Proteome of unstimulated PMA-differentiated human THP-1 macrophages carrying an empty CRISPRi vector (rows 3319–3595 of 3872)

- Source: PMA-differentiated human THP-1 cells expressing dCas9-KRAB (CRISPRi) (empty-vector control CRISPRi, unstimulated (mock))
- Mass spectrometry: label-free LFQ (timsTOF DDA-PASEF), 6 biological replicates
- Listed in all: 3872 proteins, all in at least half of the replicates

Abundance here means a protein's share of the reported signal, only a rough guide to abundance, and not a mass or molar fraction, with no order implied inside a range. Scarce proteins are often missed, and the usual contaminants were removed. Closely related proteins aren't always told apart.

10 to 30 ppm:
- ABCB10
- ABCC1
- ABCF3
- ACSF2
- AGL
- AGPAT4
- AKAP17A
- AKT1S1
- ALG11
- ANAPC1
- ANAPC7
- ANTXR2
- APAF1
- APOL2
- ARHGAP10
- ARHGAP15
- ARHGAP26
- ARHGAP31
- ARHGAP9
- ARHGEF6
- ARID1B
- ARLN
- ARMC6
- ARMC8
- ASCC3
- ATP11A
- ATP6V0A2
- ATPAF2
- ATRX
- B3GALT6
- BICD2
- BMS1
- BORCS7
- BTAF1
- C12orf57
- C1orf50
- C3
- CALHM2
- CAMSAP1
- CASP4
- CASP7
- CCDC22
- CCDC88B
- CCDC93
- CCZ1/CCZ1B
- CD2BP2
- CD70
- CDK9
- CDKN2C
- CHMP1A
- CHMP3
- CIAO2B
- COA3
- COL4A2
- COMMD3
- COPS6
- COPS7A
- CORO2B
- CPQ
- CPVL
- CTNNB1
- CTPS2
- CUX1
- CYB5R4
- CYP1B1
- DCAF1
- DDX10
- DDX31
- DECR2
- DHX38
- DNAAF5
- DNAJC9
- DPF2
- DYSF
- EARS2
- EFL1
- EHBP1L1
- EIF4EBP2
- ELAC2
- ELF1
- ELP1
- ELP3
- EMB
- ENPP4/ENPP7
- ETV6
- EXOC8
- FASTKD5
- FCHO2
- FDX2
- FOXK1
- GABARAP/GABARAPL1
- GALT
- GATD1
- GLE1
- GMPPA
- GNG5
- GOT1
- GPAT3
- GPKOW
- H1-2
- HDAC3
- HDHD2
- HEATR5B
- HTT
- IFT27
- INTS9
- ISG15
- ISY1
- ITGA4
- ITGB3
- ITPR2
- ITPRID2
- KIDINS220
- KIF2C
- KLC2
- L2HGDH
- LANCL2
- LENG8
- LPCAT4
- LRRC25
- LSM14B
- LTV1
- MAEA
- MAN1B1
- MAP1B
- MAP3K7
- MAPK9
- MAPRE2
- MECR
- MED1
- METTL13
- MICALL1
- MIEN1
- MINPP1
- MIOS
- MMAA
- MMS19
- MORC3
- MPP1
- MPRIP
- MRPL2
- MRPL32
- MRPL55
- MRPS21
- MTG1
- MYD88
- MYO5A
- NAA25
- NAT14
- NCAPD2
- NCAPG
- NCF4
- NCKIPSD
- NFKBIE
- NGDN
- NHLRC3
- NOC3L
- NOSIP
- NOTCH2
- NSUN5
- NUBP1
- NUBP2
- OAS1
- OGFR
- ORMDL1/ORMDL3
- P3H2
- PAM16
- PANX1
- PARS2
- PBXIP1
- PCBD1
- PCID2
- PDCD4
- PFAS
- PFKFB4
- PHF3
- PIGU
- PLA2G4C
- PLEKHF1
- POGLUT1
- POGLUT3
- POLD1
- POLD2
- PPAT
- PPFIA1
- PPP3R1
- PPP4R1
- PPP4R2
- PPP6R3
- PRC1
- PRKAA1
- PSMD5
- PTP4A2/PTP4A1
- PUDP
- PYCR3
- QNG1
- QTRT2
- RAB23
- RAB43
- RABAC1
- RABGAP1
- RANBP6
- RB1
- RBM5
- RFC1
- RFC3
- RGS1
- RHBDF2
- RIOX1
- RIPOR1
- RNASEL
- RNF114
- RTN4IP1
- RUNX3
- SAMD9
- SAP30
- SASH1
- SATB1
- SCFD2
- SCLY
- SCYL2
- SDSL
- SEC23A
- SFXN4
- SH2B3
- SHOC2
- SHTN1
- SIGMAR1
- SLC1A4
- SLC25A12
- SLC2A5
- SLC30A5
- SLC35B2
- SLC8A1
- SLFN5
- SPART
- SPG21
- SPG7
- SSNA1
- STK11IP
- SUGP2
- SUN1
- SURF6
- SYNJ2
- TBCD
- TES
- TFIP11
- TIMM10B
- TMEM30A
- TNPO3
- TOR2A
- TPK1
- TRAPPC12
- TRAPPC2L
- TRIM2
- TRIP10
- TRMT2A
- TSPYL5
- TSR1
- TTC39B
- TUBGCP3
- UBE4B
- USF1
- USP24
- VCPIP1
- VPS33B
- VPS36
- VRK2
- WAPL
- WDR37
- WDR55
- WDR91
- WIPF1
- YRDC
- ZBTB21
- ZDHHC5
- ZNF384